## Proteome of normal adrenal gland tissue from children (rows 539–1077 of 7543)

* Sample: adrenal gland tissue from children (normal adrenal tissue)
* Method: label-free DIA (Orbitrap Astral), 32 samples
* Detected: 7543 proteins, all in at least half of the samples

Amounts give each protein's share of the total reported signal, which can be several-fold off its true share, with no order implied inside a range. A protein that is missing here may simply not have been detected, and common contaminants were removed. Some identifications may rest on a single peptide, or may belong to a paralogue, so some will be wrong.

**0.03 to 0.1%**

| Symbol | Name |
| --- | --- |
| ACLY | ATP-citrate synthase |
| ACOT2 | Acyl-coenzyme A thioesterase 2, mitochondrial |
| AIFM1 | Apoptosis-inducing factor 1, mitochondrial |
| AKR7A2 | Aflatoxin B1 aldehyde reductase member 2 |
| AP2B1 | AP-2 complex subunit beta |
| APOC3 | Apolipoprotein C-III |
| ARF6 | ADP-ribosylation factor 6 |
| ARL8B | ADP-ribosylation factor-like protein 8B |
| ATP5PD | ATP synthase peripheral stalk subunit d, mitochondrial |
| BCL2L2 | Bcl-2-like protein 2 |
| CTNND1 | Catenin delta-1 |
| DLAT | Dihydrolipoyllysine-residue acetyltransferase component of pyruvate dehydrogenase complex, mitochondrial |
| ERP29 | Endoplasmic reticulum resident protein 29 |
| F9 | Coagulation factor IX |
| FHL1 | Four and a half LIM domains protein 1 |
| FUBP1 | Far upstream element-binding protein 1 |
| FUS | RNA-binding protein FUS |
| GIMAP4 | GTPase IMAP family member 4 |
| GSN | Gelsolin |
| HP1BP3 | Heterochromatin protein 1-binding protein 3 |
| HSD17B12 | Very-long-chain 3-oxoacyl-CoA reductase |
| ITIH4 | Inter-alpha-trypsin inhibitor heavy chain H4 |
| MTCH2 | Mitochondrial carrier homolog 2 |
| NCEH1 | Neutral cholesterol ester hydrolase 1 |
| NIBAN2 | Protein Niban 2 |
| NOP58 | Nucleolar protein 58 |
| PALLD | Palladin |
| PPP2R1A | Serine/threonine-protein phosphatase 2A 65 kDa regulatory subunit A alpha isoform |
| PSAP | Prosaposin |
| PSMB2 | Proteasome subunit beta type-2 |
| PTPA | Serine/threonine-protein phosphatase 2A activator |
| RAB6A | Ras-related protein Rab-6A |
| RAN | GTP-binding nuclear protein Ran |
| SAR1A | Small COPII coat GTPase SAR1A |
| SDHB | Succinate dehydrogenase [ubiquinone] iron-sulfur subunit, mitochondrial |
| SF3B2 | Splicing factor 3B subunit 2 |
| SRSF9 | Serine/arginine-rich splicing factor 9 |
| SSBP1 | Single-stranded DNA-binding protein, mitochondrial |
| TMED10 | Transmembrane emp24 domain-containing protein 10 |
| TMED9 | Transmembrane emp24 domain-containing protein 9 |
| UGP2 | UTP--glucose-1-phosphate uridylyltransferase |
| VAT1 | Synaptic vesicle membrane protein VAT-1 homolog |

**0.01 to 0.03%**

| Gene | Protein |
| --- | --- |
| A1BG | Alpha-1B-glycoprotein |
| AARS1 | Alanine--tRNA ligase, cytoplasmic |
| ABCB1 | ATP-dependent translocase ABCB1 |
| ABTB3 | Ankyrin repeat- and BTB/POZ domain-containing protein 3 |
| ACOT9 | Acyl-coenzyme A thioesterase 9, mitochondrial |
| ACP1 | Low molecular weight phosphotyrosine protein phosphatase |
| ACSF2 | Medium-chain acyl-CoA ligase ACSF2, mitochondrial |
| ACSL1 | Long-chain-fatty-acid--CoA ligase 1 |
| ACTA1 | Actin, alpha skeletal muscle |
| ADAM15 | Disintegrin and metalloproteinase domain-containing protein 15 |
| ADD1 | Alpha-adducin |
| ADD3 | Gamma-adducin |
| ADSL | Adenylosuccinate lyase |
| AEBP1 | Adipocyte enhancer-binding protein 1 |
| AFG3L2 | Mitochondrial inner membrane m-AAA protease component AFG3L2 |
| AGRN | Agrin |
| AGT | Angiotensinogen |
| AHSA1 | Activator of 90 kDa heat shock protein ATPase homolog 1 |
| AHSG | Alpha-2-HS-glycoprotein |
| AIMP1 | Aminoacyl tRNA synthase complex-interacting multifunctional protein 1 |
| AIP | AH receptor-interacting protein |
| AK1 | Adenylate kinase isoenzyme 1 |
| ALAD | Delta-aminolevulinic acid dehydratase |
| ALDH6A1 | Methylmalonate-semialdehyde/malonate-semialdehyde dehydrogenase [acylating], mitochondrial |
| ANK1 | Ankyrin-1 |
| ANKRD44 | Serine/threonine-protein phosphatase 6 regulatory ankyrin repeat subunit B |
| ANP32A | Acidic leucine-rich nuclear phosphoprotein 32 family member A |
| ANPEP | Aminopeptidase N |
| ANXA11 | Annexin A11 |
| AOX1 | Aldehyde oxidase |
| AP2A2 | AP-2 complex subunit alpha-2 |
| AP2M1 | AP-2 complex subunit mu |
| AP3B1 | AP-3 complex subunit beta-1 |
| APEH | Acylamino-acid-releasing enzyme |
| API5 | Apoptosis inhibitor 5 |
| APOH | Beta-2-glycoprotein 1 |
| ARCN1 | Coatomer subunit delta |
| ARHGAP1 | Rho GTPase-activating protein 1 |
| ARHGDIB | Rho GDP-dissociation inhibitor 2 |
| ARL3 | ADP-ribosylation factor-like protein 3 |
| ARPC2 | Actin-related protein 2/3 complex subunit 2 |
| ARPC5 | Actin-related protein 2/3 complex subunit 5 |
| ARPC5L | Actin-related protein 2/3 complex subunit 5-like protein |
| ASAH1 | Acid ceramidase |
| ATAD3A | ATPase family AAA domain-containing protein 3A |
| ATIC | Bifunctional purine biosynthesis protein ATIC |
| ATL3 | Atlastin-3 |
| ATP5ME | ATP synthase F(0) complex subunit e, mitochondrial |
| ATP6V0A1 | V-type proton ATPase 116 kDa subunit a 1 |
| ATP6V0D1 | V-type proton ATPase subunit d 1 |
| ATP6V1A | V-type proton ATPase catalytic subunit A |
| ATP6V1B2 | V-type proton ATPase subunit B, brain isoform |
| BAG6 | Large proline-rich protein BAG6 |
| BCAP31 | B-cell receptor-associated protein 31 |
| BCAT2 | Branched-chain-amino-acid aminotransferase, mitochondrial |
| BLMH | Bleomycin hydrolase |
| BLVRA | Biliverdin reductase A |
| BPGM | Bisphosphoglycerate mutase |
| BUB3 | Mitotic checkpoint protein BUB3 |
| C1QC | Complement C1q subcomponent subunit C |
| C7 | Complement component C7 |
| C8G | Complement component C8 gamma chain |
| CALB2 | Calretinin |
| CALM2 | Calmodulin-2 |
| CALU | Calumenin |
| CAPN1 | Calpain-1 catalytic subunit |
| CAPN2 | Calpain-2 catalytic subunit |
| CAPZA2 | F-actin-capping protein subunit alpha-2 |
| CAPZB | F-actin-capping protein subunit beta |
| CAV1 | Caveolin-1 |
| CAVIN1 | Caveolae-associated protein 1 |
| CCAR2 | Cell cycle and apoptosis regulator protein 2 |
| CCT5 | T-complex protein 1 subunit epsilon |
| CCT6A | T-complex protein 1 subunit zeta |
| CCT6B | T-complex protein 1 subunit zeta-2 |
| CD44 | CD44 antigen |
| CDC42 | Cell division control protein 42 homolog |
| CFH | Complement factor H |
| CFL2 | Cofilin-2 |
| CHCHD3 | MICOS complex subunit MIC19 |
| CLIC1 | Chloride intracellular channel protein 1 |
| CNDP2 | Cytosolic non-specific dipeptidase |
| CNP | 2',3'-cyclic-nucleotide 3'-phosphodiesterase |
| COA3 | Cytochrome c oxidase assembly factor 3 homolog, mitochondrial |
| COASY | Bifunctional coenzyme A synthase |
| COL15A1 | Collagen alpha-1(XV) chain |
| COL18A1 | Collagen alpha-1(XVIII) chain |
| COL3A1 | Collagen alpha-1(III) chain |
| COL4A1 | Collagen alpha-1(IV) chain |
| CORO1A | Coronin-1A |
| COX7A1 | Cytochrome c oxidase subunit 7A1, mitochondrial |
| CPNE1 | Copine-1 |
| CPNE3 | Copine-3 |
| CSNK2A1 | Casein kinase II subunit alpha |
| CSTB | Cystatin-B |
| CTBP1 | C-terminal-binding protein 1 |
| CTNNA1 | Catenin alpha-1 |
| CYCS | Cytochrome c |
| CYFIP1 | Cytoplasmic FMR1-interacting protein 1 |
| CYP20A1 | Cytochrome P450 20A1 |
| DARS1 | Aspartate--tRNA ligase, cytoplasmic |
| DCTN1 | Dynactin subunit 1 |
| DCTN2 | Dynactin subunit 2 |
| DDAH1 | N(G),N(G)-dimethylarginine dimethylaminohydrolase 1 |
| DDAH2 | Putative hydrolase DDAH2 |
| DDB1 | DNA damage-binding protein 1 |
| DDT | D-dopachrome decarboxylase |
| DDX23 | Probable ATP-dependent RNA helicase DDX23 |
| DDX3X | ATP-dependent RNA helicase DDX3X |
| DDX5 | Probable ATP-dependent RNA helicase DDX5 |
| DERA | Deoxyribose-phosphate aldolase |
| DERL1 | Derlin-1 |
| DHX15 | ATP-dependent RNA helicase DHX15 |
| DIABLO | Diablo IAP-binding mitochondrial protein |
| DLD | Dihydrolipoyl dehydrogenase, mitochondrial |
| DNAJA3 | DnaJ homolog subfamily A member 3, mitochondrial |
| DNM1L | Dynamin-1-like protein |
| DNM2 | Dynamin-2 |
| DNPEP | Aspartyl aminopeptidase |
| DPYSL3 | Dihydropyrimidinase-related protein 3 |
| DTYMK | Thymidylate kinase |
| DYNC1H1 | Cytoplasmic dynein 1 heavy chain 1 |
| DYNLRB1 | Dynein light chain roadblock-type 1 |
| ECHS1 | Enoyl-CoA hydratase, mitochondrial |
| ECI1 | Enoyl-CoA delta isomerase 1, mitochondrial |
| ECM1 | Extracellular matrix protein 1 |
| EEA1 | Early endosome antigen 1 |
| EFHD2 | EF-hand domain-containing protein D2 |
| EHD1 | EH domain-containing protein 1 |
| EHD4 | EH domain-containing protein 4 |
| EIF2S1 | Eukaryotic translation initiation factor 2 subunit 1 |
| EIF2S2 | Eukaryotic translation initiation factor 2 subunit 2 |
| EIF3A | Eukaryotic translation initiation factor 3 subunit A |
| EIF3B | Eukaryotic translation initiation factor 3 subunit B |
| EIF3C | Eukaryotic translation initiation factor 3 subunit C |
| EIF3F | Eukaryotic translation initiation factor 3 subunit F |
| EIF3H | Eukaryotic translation initiation factor 3 subunit H |
| EIF3K | Eukaryotic translation initiation factor 3 subunit K |
| EIF4A2 | Eukaryotic initiation factor 4A-II |
| EIF5 | Eukaryotic translation initiation factor 5 |
| EML2 | Echinoderm microtubule-associated protein-like 2 |
| EML4 | Echinoderm microtubule-associated protein-like 4 |
| EPB41L2 | Band 4.1-like protein 2 |
| EPDR1 | Mammalian ependymin-related protein 1 |
| EPRS1 | Bifunctional glutamate/proline--tRNA ligase |
| ESYT1 | Extended synaptotagmin-1 |
| ESYT2 | Extended synaptotagmin-2 |
| ETF1 | Eukaryotic peptide chain release factor subunit 1 |
| ETFA | Electron transfer flavoprotein subunit alpha, mitochondrial |
| ETFDH | Electron transfer flavoprotein-ubiquinone oxidoreductase, mitochondrial |
| ETHE1 | Persulfide dioxygenase ETHE1, mitochondrial |
| EWSR1 | RNA-binding protein EWS |
| F13A1 | Coagulation factor XIII A chain |
| F2 | Prothrombin |
| FABP3 | Fatty acid-binding protein, heart |
| FAH | Fumarylacetoacetase |
| FAHD1 | Oxaloacetate tautomerase FAHD1, mitochondrial |
| FARP1 | FERM, ARHGEF and pleckstrin domain-containing protein 1 |
| FBL | rRNA 2'-O-methyltransferase fibrillarin |
| FBLN1 | Fibulin-1 |
| FDX1 | Adrenodoxin, mitochondrial |
| FIS1 | Mitochondrial fission 1 protein |
| FKBP5 | Peptidyl-prolyl cis-trans isomerase FKBP5 |
| FTH1 | Ferritin heavy chain |
| GAA | Lysosomal alpha-glucosidase |
| GART | Trifunctional purine biosynthetic protein adenosine-3 |
| GET3 | ATPase GET3 |
| GFUS | GDP-L-fucose synthase |
| GHDC | GH3 domain-containing protein |
| GIGYF2 | GRB10-interacting GYF protein 2 |
| GLB1 | Beta-galactosidase |
| GLRX3 | Glutaredoxin-3 |
| GLRX5 | Glutaredoxin-related protein 5, mitochondrial |
| GMPS | GMP synthase [glutamine-hydrolyzing] |
| GNA11 | Guanine nucleotide-binding protein subunit alpha-11 |
| GNAQ | Guanine nucleotide-binding protein G(q) subunit alpha |
| GNAS | Guanine nucleotide-binding protein G(s) subunit alpha isoforms XLas |
| GNG12 | Guanine nucleotide-binding protein G(I)/G(S)/G(O) subunit gamma-12 |
| GPD1L | Glycerol-3-phosphate dehydrogenase 1-like protein |
| GRB2 | Growth factor receptor-bound protein 2 |
| GRHPR | Glyoxylate reductase/hydroxypyruvate reductase |
| GSR | Glutathione reductase, mitochondrial |
| GSTM2 | Glutathione S-transferase Mu 2 |
| GSTM3 | Glutathione S-transferase Mu 3 |
| GYG1 | Glycogenin-1 |
| HARS1 | Histidine--tRNA ligase, cytoplasmic |
| HDAC2 | Histone deacetylase 2 |
| HDGF | Hepatoma-derived growth factor |
| HDHD3 | Haloacid dehalogenase-like hydrolase domain-containing protein 3 |
| HDHD5 | Haloacid dehalogenase-like hydrolase domain-containing 5 |
| HDLBP | Vigilin |
| HEBP1 | Heme-binding protein 1 |
| HEXA | Beta-hexosaminidase subunit alpha |
| HEXB | Beta-hexosaminidase subunit beta |
| HIBCH | 3-hydroxyisobutyryl-CoA hydrolase, mitochondrial |
| HINT2 | Adenosine 5'-monophosphoramidase HINT2 |
| HLA-C | HLA class I histocompatibility antigen, C alpha chain |
| HMGB1 | High mobility group protein B1 |
| HNRNPA0 | Heterogeneous nuclear ribonucleoprotein A0 |
| HNRNPAB | Heterogeneous nuclear ribonucleoprotein A/B |
| HNRNPF | Heterogeneous nuclear ribonucleoprotein F |
| HNRNPUL2 | Heterogeneous nuclear ribonucleoprotein U-like protein 2 |
| HPX | Hemopexin |
| HRG | Histidine-rich glycoprotein |
| HSDL2 | Hydroxysteroid dehydrogenase-like protein 2 |
| HSPA12A | Heat shock 70 kDa protein 12A |
| HSPA4 | Heat shock 70 kDa protein 4 |
| HYOU1 | Hypoxia up-regulated protein 1 |
| IARS2 | Isoleucine--tRNA ligase, mitochondrial |
| IDH2 | Isocitrate dehydrogenase [NADP], mitochondrial |
| IGHG2 | Immunoglobulin heavy constant gamma 2 |
| IGHG4 | Immunoglobulin heavy constant gamma 4 |
| IGHV1OR15-1 | Immunoglobulin heavy variable 1/OR15-1 (non-functional) |
| IGKV4-1 | Immunoglobulin kappa variable 4-1 |
| IGLV3-9 | Immunoglobulin lambda variable 3-9 |
| ILK | Scaffold protein ILK |
| IMPA1 | Inositol monophosphatase 1 |
| IQGAP2 | Ras GTPase-activating-like protein IQGAP2 |
| ISOC1 | Isochorismatase domain-containing protein 1 |
| ITGA1 | Integrin alpha-1 |
| ITGB1 | Integrin beta-1 |
| ITIH1 | Inter-alpha-trypsin inhibitor heavy chain H1 |
| JCHAIN | Immunoglobulin J chain |
| KANK2 | KN motif and ankyrin repeat domain-containing protein 2 |
| KIF5B | Kinesin-1 heavy chain |
| KPNB1 | Importin subunit beta-1 |
| LAMA2 | Laminin subunit alpha-2 |
| LAMA4 | Laminin subunit alpha-4 |
| LAMC3 | Laminin subunit gamma-3 |
| LAMTOR1 | Ragulator complex protein LAMTOR1 |
| LAMTOR3 | Ragulator complex protein LAMTOR3 |
| LGALS3 | Galectin-3 |
| LMNB1 | Lamin-B1 |
| LMOD1 | Leiomodin-1 |
| LPP | Lipoma-preferred partner |
| LRP1 | Prolow-density lipoprotein receptor-related protein 1 |
| LTA4H | Leukotriene A-4 hydrolase |
| LTC4S | Leukotriene C4 synthase |
| LUZP1 | Leucine zipper protein 1 |
| LYPLA1 | Acyl-protein thioesterase 1 |
| LYZ | Lysozyme C |
| MACROH2A2 | Core histone macro-H2A.2 |
| MAOA | Amine oxidase [flavin-containing] A |
| MAOB | Amine oxidase [flavin-containing] B |
| MAP1B | Microtubule-associated protein 1B |
| MAPRE1 | Microtubule-associated protein RP/EB family member 1 |
| MARS1 | Methionine--tRNA ligase, cytoplasmic |
| MATN2 | Matrilin-2 |
| MATR3 | Matrin-3 |
| MCCC2 | Methylcrotonoyl-CoA carboxylase beta chain, mitochondrial |
| ME1 | NADP-dependent malic enzyme |
| MGARP | Protein MGARP |
| MIF | Macrophage migration inhibitory factor |
| MOGS | Mannosyl-oligosaccharide glucosidase |
| MT-ATP6 | ATP synthase F(0) complex subunit a |
| MTHFD1 | C-1-tetrahydrofolate synthase, cytoplasmic |
| MYEF2 | Myelin expression factor 2 |
| MYL3 | Myosin light chain 3 |
| MYLK | Myosin light chain kinase, smooth muscle |
| MYO1C | Unconventional myosin-Ic |
| MYO1D | Unconventional myosin-Id |
| NACA | Nascent polypeptide-associated complex subunit alpha, muscle-specific form |
| NAIP | Baculoviral IAP repeat-containing protein 1 |
| NAMPT | Nicotinamide phosphoribosyltransferase |
| NAP1L1 | Nucleosome assembly protein 1-like 1 |
| NAP1L4 | Nucleosome assembly protein 1-like 4 |
| NAPA | Alpha-soluble NSF attachment protein |
| NARS1 | Asparagine--tRNA ligase, cytoplasmic |
| NAXE | NAD(P)H-hydrate epimerase |
| NCAM1 | Neural cell adhesion molecule 1 |
| NDRG2 | Protein NDRG2 |
| NDUFA4 | Cytochrome c oxidase subunit NDUFA4 |
| NDUFA5 | NADH dehydrogenase [ubiquinone] 1 alpha subcomplex subunit 5 |
| NDUFA9 | NADH dehydrogenase [ubiquinone] 1 alpha subcomplex subunit 9, mitochondrial |
| NDUFB10 | NADH dehydrogenase [ubiquinone] 1 beta subcomplex subunit 10 |
| NDUFB4 | NADH dehydrogenase [ubiquinone] 1 beta subcomplex subunit 4 |
| NDUFS2 | NADH dehydrogenase [ubiquinone] iron-sulfur protein 2, mitochondrial |
| NDUFV1 | NADH dehydrogenase [ubiquinone] flavoprotein 1, mitochondrial |
| NEDD8 | Ubiquitin-like protein NEDD8 |
| NES | Nestin |
| NFIC | Nuclear factor 1 C-type |
| NHERF1 | Na(+)/H(+) exchange regulatory cofactor NHE-RF1 |
| NIT2 | Omega-amidase NIT2 |
| NNT | NAD(P) transhydrogenase, mitochondrial |
| NOP56 | Nucleolar protein 56 |
| NPM1 | Nucleophosmin |
| NQO2 | Ribosyldihydronicotinamide dehydrogenase [quinone] |
| NSF | Vesicle-fusing ATPase |
| NSFL1C | NSFL1 cofactor p47 |
| NUDT4 | Diphosphoinositol polyphosphate phosphohydrolase 2 |
| NUMA1 | Nuclear mitotic apparatus protein 1 |
| NUP93 | Nuclear pore complex protein Nup93 |
| NUTF2 | Nuclear transport factor 2 |
| OCIAD1 | OCIA domain-containing protein 1 |
| OGDH | 2-oxoglutarate dehydrogenase complex component E1 |
| OLFML3 | Olfactomedin-like protein 3 |
| PABPC1 | Polyadenylate-binding protein 1 |
| PACSIN2 | Protein kinase C and casein kinase substrate in neurons protein 2 |
| PACSIN3 | Protein kinase C and casein kinase substrate in neurons protein 3 |
| PAFAH1B1 | Platelet-activating factor acetylhydrolase IB subunit beta |
| PAPSS2 | Bifunctional 3'-phosphoadenosine 5'-phosphosulfate synthase 2 |
| PARP1 | Poly [ADP-ribose] polymerase 1 |
| PARVA | Alpha-parvin |
| PBDC1 | Protein PBDC1 |
| PBXIP1 | Pre-B-cell leukemia transcription factor-interacting protein 1 |
| PCCA | Propionyl-CoA carboxylase alpha chain, mitochondrial |
| PCK2 | Phosphoenolpyruvate carboxykinase [GTP], mitochondrial |
| PCMT1 | Protein-L-isoaspartate(D-aspartate) O-methyltransferase |
| PCYOX1 | Prenylcysteine oxidase 1 |
| PCYT1A | Choline-phosphate cytidylyltransferase A |
| PDAP1 | 28 kDa heat- and acid-stable phosphoprotein |
| PDCD5 | Programmed cell death protein 5 |
| PDCD6IP | Programmed cell death 6-interacting protein |
| PDHB | Pyruvate dehydrogenase E1 component subunit beta, mitochondrial |
| PDLIM1 | PDZ and LIM domain protein 1 |
| PDLIM2 | PDZ and LIM domain protein 2 |
| PDLIM5 | PDZ and LIM domain protein 5 |
| PDLIM7 | PDZ and LIM domain protein 7 |
| PDXK | Pyridoxal kinase |
| PFAS | Phosphoribosylformylglycinamidine synthase |
| PFKL | ATP-dependent 6-phosphofructokinase, liver type |
| PGD | 6-phosphogluconate dehydrogenase, decarboxylating |
| PGK2 | Phosphoglycerate kinase 2 |
| PGRMC2 | Membrane-associated progesterone receptor component 2 |
| PHGDH | D-3-phosphoglycerate dehydrogenase |
| PITHD1 | PITH domain-containing protein 1 |
| PLBD2 | Putative phospholipase B-like 2 |
| PLIN3 | Perilipin-3 |
| PON1 | Serum paraoxonase/arylesterase 1 |
| PPA1 | Inorganic pyrophosphatase |
| PPA2 | Inorganic pyrophosphatase 2, mitochondrial |
| PPP1R7 | Protein phosphatase 1 regulatory subunit 7 |
| PPP2CB | Serine/threonine-protein phosphatase 2A catalytic subunit beta isoform |
| PPT1 | Palmitoyl-protein thioesterase 1 |
| PRDX4 | Peroxiredoxin-4 |
| PREB | Guanine nucleotide-exchange factor SEC12 |
| PREP | Prolyl endopeptidase |
| PRKAR1A | cAMP-dependent protein kinase type I-alpha regulatory subunit |
| PRKAR2A | cAMP-dependent protein kinase type II-alpha regulatory subunit |
| PRMT1 | Protein arginine N-methyltransferase 1 |
| PSAT1 | Phosphoserine aminotransferase |
| PSMA6 | Proteasome subunit alpha type-6 |
| PSMB3 | Proteasome subunit beta type-3 |
| PSMB6 | Proteasome subunit beta type-6 |
| PSMB9 | Proteasome subunit beta type-9 |
| PSMC2 | 26S proteasome regulatory subunit 7 |
| PSMC4 | 26S proteasome regulatory subunit 6B |
| PSMC5 | 26S proteasome regulatory subunit 8 |
| PSMD1 | 26S proteasome non-ATPase regulatory subunit 1 |
| PSMD11 | 26S proteasome non-ATPase regulatory subunit 11 |
| PSMD14 | 26S proteasome non-ATPase regulatory subunit 14 |
| PSMD5 | 26S proteasome non-ATPase regulatory subunit 5 |
| PSMF1 | Proteasome inhibitor PI31 subunit |
| PSPC1 | Paraspeckle component 1 |
| PTBP1 | Polypyrimidine tract-binding protein 1 |
| PURA | Transcriptional activator protein Pur-alpha |
| QARS1 | Glutamine--tRNA ligase |
| QDPR | Dihydropteridine reductase |
| QKI | KH domain-containing RNA-binding protein QKI |
| RAB10 | Ras-related protein Rab-10 |
| RAB18 | Ras-related protein Rab-18 |
| RAB21 | Ras-related protein Rab-21 |
| RAB28 | Ras-related protein Rab-28 |
| RAB33B | Ras-related protein Rab-33B |
| RAB5A | Ras-related protein Rab-5A |
| RABIF | Guanine nucleotide exchange factor MSS4 |
| RAD23B | UV excision repair protein RAD23 homolog B |
| RALA | Ras-related protein Ral-A |
| RALY | RNA-binding protein Raly |
| RAP1A | Ras-related protein Rap-1A |
| RARS1 | Arginine--tRNA ligase, cytoplasmic |
| RBM14 | RNA-binding protein 14 |
| RBM39 | RNA-binding protein 39 |
| RDH11 | Retinol dehydrogenase 11 |
| RMDN3 | Regulator of microtubule dynamics protein 3 |
| RPL10 | Large ribosomal subunit protein uL16 |
| RPL10A | Large ribosomal subunit protein uL1 |
| RPL13A | Large ribosomal subunit protein uL13 |
| RPL15 | Large ribosomal subunit protein eL15 |
| RPL24 | Large ribosomal subunit protein eL24 |
| RPL35 | Large ribosomal subunit protein uL29 |
| RPL38 | Large ribosomal subunit protein eL38 |
| RPL7A | Large ribosomal subunit protein eL8 |
| RPL9 | Large ribosomal subunit protein uL6 |
| RPLP1 | Large ribosomal subunit protein P1 |
| RPN2 | Dolichyl-diphosphooligosaccharide--protein glycosyltransferase subunit 2 |
| RPS10 | Small ribosomal subunit protein eS10 |
| RPS12 | Small ribosomal subunit protein eS12 |
| RPS15A | Small ribosomal subunit protein uS8 |
| RPS3A | Small ribosomal subunit protein eS1 |
| RPS7 | Small ribosomal subunit protein eS7 |
| RPS8 | Small ribosomal subunit protein eS8 |
| RRAS | Ras-related protein R-Ras |
| RRBP1 | Ribosome-binding protein 1 |
| RUVBL1 | RuvB-like 1 |
| S100A13 | Protein S100-A13 |
| SARNP | SAP domain-containing ribonucleoprotein |
| SARS1 | Serine--tRNA ligase, cytoplasmic |
| SCARB1 | Scavenger receptor class B member 1 |
| SCCPDH | Saccharopine dehydrogenase-like oxidoreductase |
| SEC24C | Protein transport protein Sec24C |
| SEC31A | Protein transport protein Sec31A |
| SEC61B | Protein transport protein Sec61 subunit beta |
| SEPTIN9 | Septin-9 |
| SERPINB1 | Leukocyte elastase inhibitor |
| SET | Protein SET |
| SFPQ | Splicing factor, proline- and glutamine-rich |
| SFXN1 | Sideroflexin-1 |
| SH3BGRL | Adapter SH3BGRL |
| SH3GL1 | Endophilin-A2 |
| SHMT2 | Serine hydroxymethyltransferase, mitochondrial |
| SIRPA | Tyrosine-protein phosphatase non-receptor type substrate 1 |
| SKP1 | S-phase kinase-associated protein 1 |
| SLC25A1 | Tricarboxylate transport protein, mitochondrial |
| SLC25A12 | Electrogenic aspartate/glutamate antiporter SLC25A12, mitochondrial |
| SLC25A13 | Electrogenic aspartate/glutamate antiporter SLC25A13, mitochondrial |
| SLC25A4 | ADP/ATP translocase 1 |
| SLC2A1 | Solute carrier family 2, facilitated glucose transporter member 1 |
| SLIRP | SRA stem-loop-interacting RNA-binding protein, mitochondrial |
| SMS | Spermine synthase |
| SNCG | Gamma-synuclein |
| SND1 | Staphylococcal nuclease domain-containing protein 1 |
| SNRNP200 | U5 small nuclear ribonucleoprotein 200 kDa helicase |
| SNTB2 | Beta-2-syntrophin |
| SNX2 | Sorting nexin-2 |
| SNX3 | Sorting nexin-3 |
| SOAT1 | Sterol O-acyltransferase 1 |
| SOD1 | Superoxide dismutase [Cu-Zn] |
| SORBS1 | Sorbin and SH3 domain-containing protein 1 |
| SORBS3 | Vinexin |
| SPR | Sepiapterin reductase |
| SPTB | Spectrin beta chain, erythrocytic |
| SRI | Sorcin |
| SRRM2 | Serine/arginine repetitive matrix protein 2 |
| SRSF1 | Serine/arginine-rich splicing factor 1 |
| SRSF10 | Serine/arginine-rich splicing factor 10 |
| SSB | Lupus La protein |
| SSR1 | Translocon-associated protein subunit alpha |
| SSR4 | Translocon-associated protein subunit delta |
| STAR | Steroidogenic acute regulatory protein, mitochondrial |
| STARD10 | START domain-containing protein 10 |
| STAT1 | Signal transducer and activator of transcription 1-alpha/beta |
| STT3A | Dolichyl-diphosphooligosaccharide--protein glycosyltransferase subunit STT3A |
| STX12 | Syntaxin-12 |
| STX7 | Syntaxin-7 |
| SUCLG2 | Succinate--CoA ligase [GDP-forming] subunit beta, mitochondrial |
| SUMO3/SUMO2/SUMO4 | Small ubiquitin-related modifier 3 |
| SYNCRIP | Heterogeneous nuclear ribonucleoprotein Q |
| TANGO2 | Transport and Golgi organization protein 2 homolog |
| TARS1 | Threonine--tRNA ligase 1, cytoplasmic |
| TBC1D4 | TBC1 domain family member 4 |
| TCIRG1 | V-type proton ATPase 116 kDa subunit a 3 |
| TCP1 | T-complex protein 1 subunit alpha |
| TFRC | Transferrin receptor protein 1 |
| TIAL1 | Nucleolysin TIAR |
| TIMM13 | Mitochondrial import inner membrane translocase subunit Tim13 |
| TIMM8A | Mitochondrial import inner membrane translocase subunit Tim8 A |
| TM9SF2 | Transmembrane 9 superfamily member 2 |
| TMED5 | Transmembrane emp24 domain-containing protein 5 |
| TMEM123 | Porimin |
| TMT1A | Thiol S-methyltransferase TMT1A |
| TMX1 | Thioredoxin-related transmembrane protein 1 |
| TMX4 | Thioredoxin-related transmembrane protein 4 |
| TNC | Tenascin |
| TOLLIP | Toll-interacting protein |
| TOR1AIP1 | Torsin-1A-interacting protein 1 |
| TPD52L1 | Tumor protein D53 |
| TPD52L2 | Tumor protein D54 |
| TUBG1 | Tubulin gamma-1 chain |
| TXNL1 | Thioredoxin-like protein 1 |
| TYMP | Thymidine phosphorylase |
| U2AF1 | Splicing factor U2AF 35 kDa subunit |
| UBE2K | Ubiquitin-conjugating enzyme E2 K |
| UBE2M | NEDD8-conjugating enzyme Ubc12 |
| UBE2N | Ubiquitin-conjugating enzyme E2 N |
| UBE2V2 | Ubiquitin-conjugating enzyme E2 variant 2 |
| UBL4A | Ubiquitin-like protein 4A |
| UBQLN1 | Ubiquilin-1 |
| UBTF | Nucleolar transcription factor 1 |
| UGDH | UDP-glucose 6-dehydrogenase |
| UGGT1 | UDP-glucose:glycoprotein glucosyltransferase 1 |
| UPF1 | Regulator of nonsense transcripts 1 |
| UQCRC2 | Cytochrome b-c1 complex subunit 2, mitochondrial |
| USO1 | General vesicular transport factor p115 |
| USP14 | Ubiquitin carboxyl-terminal hydrolase 14 |
| USP7 | Ubiquitin carboxyl-terminal hydrolase 7 |
| UTRN | Utrophin |
| VAMP2 | Vesicle-associated membrane protein 2 |
| VAPA | Vesicle-associated membrane protein-associated protein A |
| VARS1 | Valine--tRNA ligase |
| VDAC1 | Non-selective voltage-gated ion channel VDAC1 |
| VPS26B | Vacuolar protein sorting-associated protein 26B |
| VPS35 | Vacuolar protein sorting-associated protein 35 |
| VPS4B | Vacuolar protein sorting-associated protein 4B |
| VSNL1 | Visinin-like protein 1 |
| VWF | von Willebrand factor |
| YWHAQ | 14-3-3 protein theta |